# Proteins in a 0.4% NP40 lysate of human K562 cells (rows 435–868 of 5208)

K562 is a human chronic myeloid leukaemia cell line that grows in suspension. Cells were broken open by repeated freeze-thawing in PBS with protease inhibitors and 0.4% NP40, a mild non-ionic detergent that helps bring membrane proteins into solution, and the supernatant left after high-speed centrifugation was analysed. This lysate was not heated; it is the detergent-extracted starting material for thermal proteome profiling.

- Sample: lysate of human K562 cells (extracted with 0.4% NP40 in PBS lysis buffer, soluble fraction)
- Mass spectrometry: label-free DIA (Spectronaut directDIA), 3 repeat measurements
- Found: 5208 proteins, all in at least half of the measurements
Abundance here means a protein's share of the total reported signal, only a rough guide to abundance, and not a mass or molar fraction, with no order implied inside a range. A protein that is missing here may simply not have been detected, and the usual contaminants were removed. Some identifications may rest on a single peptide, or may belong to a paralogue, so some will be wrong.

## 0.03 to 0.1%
- ABCB6
- ABRACL
- ACAA2
- ACAT2
- ACTN4
- ADK
- ADSS2
- AHSA1
- AIFM1
- AK3
- AKR1C1
- ALDH2
- ALDOC
- ANXA11
- ANXA7
- AP1B1
- APEH
- ARCN1
- ARF4
- ARL8A
- ATAD3A
- ATP2A2
- ATP5F1D
- ATP6V1B2
- ATXN2L
- BANF1
- BCAT1
- BLMH
- BLVRA
- BOLA2
- BSG
- BUB3
- BZW1
- BZW2
- CAD
- CAND1
- CAPZB
- CBS
- CCT6B
- CIAPIN1
- CLIC2
- CLVS2
- CNDP2
- COLGALT1
- COPB2
- CORO1B
- COX5A
- COX5B
- CPNE3
- CTSD
- CYB5B
- DCTN2
- DCTPP1
- DECR1
- DHX15
- DNAJA2
- DPM1
- DST
- DUT
- EEF1E1
- EIF1AX
- EIF2S2
- EIF3A
- EIF3G
- EIF3H
- EIF3I
- EIF3J
- EIF3K
- EIF4B
- EMD
- ENSA
- FARSA
- FARSB
- FDPS
- FKBP1A
- FKBP3
- FLNC
- FUS
- GCN1
- GLOD4
- GSPT1
- GTF2I
- HADH
- HDAC1
- HINT1
- HMBS
- HNRNPC
- HNRNPDL
- HNRNPF
- HSD17B10
- IDH1
- IDH2
- ILF2
- KHDRBS1
- KRT18
- KRT19
- LARS1
- LMAN1
- LMNA
- LONP1
- MAP1LC3B2/MAP1LC3B
- MARS1
- MAT2A
- MCM4
- MCM5
- MCM6
- MCTS1
- MGST2
- MPP1
- MRPL12
- MTDH
- MTPN
- MYH10
- NAMPT
- NAPA
- NONO
- NPEPPS
- NUDCD2
- OTUB1
- PABPC4
- PDHB
- PFKL
- PGAM5
- PMPCB
- PPIH
- PPIL1
- PPM1F
- PPM1G
- PPP1CC
- PPP2R1A
- PPP2R1B
- PRMT1
- PSMA3
- PSMB4
- PSMB5
- PSMB6
- PSMC1
- PSMC2
- PSMC4
- PSMD1
- PSMD14
- PSMD3
- PSMD6
- PSME2
- PSME3
- PSMG1
- PTBP1
- PYCR2
- QPRT
- RAD23A
- RARS1
- RBM12
- RNH1
- RPS24
- RSL1D1
- RUVBL1
- SAR1A
- SBDS
- SDF2L1
- SDHA
- SEC31A
- SEPTIN7
- SERPINB9
- SERPINH1
- SF3A1
- SF3B2
- SFXN1
- SLC1A5
- SLC3A2
- SLIRP
- SNAP29
- SNRPB
- SNRPD1
- SNRPD3
- SNRPGP15/SNRPG
- SRP9
- SRSF1
- SRSF4
- SSBP1
- SSR1
- SSR4
- STT3A
- TIMM13
- TLN1
- TMSB10
- TMX1
- TNPO1
- TPD52L2
- TPT1
- TSN
- TTLL12
- TUBA1C
- TUBB6
- TXNDC5
- TXNRD1
- U2AF2
- UAP1
- UBAC1
- UBE2M
- UBLCP1
- UGP2
- UROD
- USP14
- VAV2
- VBP1
- VPS18
- VPS26A
- VPS35
- XPO1

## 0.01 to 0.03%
- ABCE1
- ABCF1
- ABCF2
- ACO2
- ACOT7
- ACTL6A
- ACTR3
- ACY1
- ADRM1
- AIMP1
- AIMP2
- AK1
- ALDH9A1
- AP2A1
- AP2M1
- APEX1
- API5
- ARPC1B
- ARPC4
- ASAH1
- ATP5IF1
- ATP6V1A
- CAB39
- CAPRIN1
- CARS1
- CCDC124
- CDC42
- CDK2
- CHCHD2
- CLTB
- CNPY2
- COPZ1
- CORO1C
- CPT1A
- CRYZ
- CSDE1
- CSNK2B
- CTPS1
- CTSB
- CTSC
- CUTA
- CYC1
- CYP11B2
- DBI
- DDOST
- DDX1
- DDX18
- DDX39B
- DDX6
- DENR
- DLST
- DNAJB1
- DNAJC7
- DYNC1I2
- ECHS1
- ECI1
- EDC4
- EIF2B1
- EIF3D
- EIF3E
- EIF3F
- EIF3M
- EIF4A3
- EIF4G2
- EIF6
- ERO1A
- ESD
- ESYT1
- FABP5
- FAH
- FDXR
- FKBP2
- FLNB
- FTH1
- G3BP1
- GAPVD1
- GATD3
- GDI1
- GET3
- GFPT1
- GLUD1
- GRHPR
- GSS
- H2AC4/H2AC11/H2AC7/…
- H3C1/H3-4/H3C15
- H4C1
- HARS1
- HAT1
- HEMGN
- HMGB3
- HNRNPL
- HSPA4L
- HSPBP1
- HSPH1
- IDH3A
- IGF2BP3
- IGF2R
- IMMT
- IMPDH1
- IPO4
- IPO5
- IPO7
- IQGAP1
- JPT1
- JPT2
- KMT2C
- KPNA2
- LAMP1
- LBR
- LRRC47
- LSM12
- LSM4
- LSM8
- MAP4
- MAPK1IP1L
- MAPRE1
- MARCKSL1
- MATR3
- MCM7
- MRTO4
- MT-CO2
- MTA2
- MTHFD2
- MTMR9
- MYH9
- MYL4
- MYL6B
- NAA50
- NAXE
- NDUFA9
- NEDD8
- NPC2
- NQO2
- NSDHL
- NSUN2
- NUDT5
- NUTF2
- OSTC
- PAFAH1B1
- PAIP1
- PAK2
- PARP1
- PCBP3
- PCK2
- PDAP1
- PDLIM1
- PDXK
- PFAS
- PFKP
- PGM2
- PGRMC1
- PLIN3
- PLOD3
- POR
- PPAT
- PPID
- PPP2CA
- PPT1
- PRKAR2A
- PRPF19
- PSMA2
- PSMB3
- PSMC6
- PSMD2
- PSMD7
- PSMG2
- PTPA
- PYCR1
- QARS1
- RAB10
- RAB35
- RANGAP1
- RBBP7
- RCC1
- REXO2
- RPL37A
- RPN2
- RPS15
- RPS17
- RTCB
- SAE1
- SAG
- SEC11A
- SEC24C
- SEC61A1
- SEC61B
- SEPTIN5
- SEPTIN9
- SF1
- SF3A3
- SF3B1
- SF3B3
- SGTA
- SKP1
- SLC25A6
- SNRNP70
- SNRPA1
- SNX3
- SPCS2
- SRP68
- SRP72
- SRSF3
- SRSF7
- STOML2
- STRAP
- SUGT1
- SUMO3
- TCEA1
- TIPRL
- TOMM40
- TXNL1
- TYMS
- UBA6
- UBE2D3
- UBXN1
- UCHL5
- UPF1
- UQCRC2
- USP5
- VASP
- VPS29
- VTA1
- WDR77
- XRCC5
- ZC3H6